## rqcP – RQC P-site tRNA stabilizing factor in Bacillus subtilis

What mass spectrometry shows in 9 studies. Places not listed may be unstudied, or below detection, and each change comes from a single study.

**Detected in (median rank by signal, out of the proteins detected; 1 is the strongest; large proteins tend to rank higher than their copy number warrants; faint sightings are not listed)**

- cultured cells [no. 410 of 1700 (6 studies, 290 to 720)]
- spores and germinating cells [no. 590 of 1500 (1 study)]
- spores [no. 660 of 1300 (1 study)]
- pellicle biofilm [no. 1700 of 2500 (1 study)]

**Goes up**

- Bacillus subtilis PY79 cells with clean deletion of rsbRA-rsbS and all other stressosome components; 3% ethanol (60 min) vs untreated, in stressosome deletion strain: 2.7× (n=3)
- Bacillus subtilis PY79 cells with stop codons in rsbRA and rsbS and deletion of other stressosome components; 3% ethanol (60 min) vs untreated, in rsbRA/rsbS stop-codon strain: 3.6× (n=3)
- Bacillus subtilis 168 cells grown in LB; ymcA deletion vs (p)ppGpp0 parent, late exponential phase: 1.6× (n=4)
- pellicle biofilm of Bacillus subtilis NCIB 3610; 32 h vs 8 h of biofilm growth: 2.4× (n=3)

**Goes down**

- Bacillus subtilis strain 168 (KM0) cells grown in mineral salt medium; 75 g/L surfactin (10 min) vs untreated: 2.6× (n=3)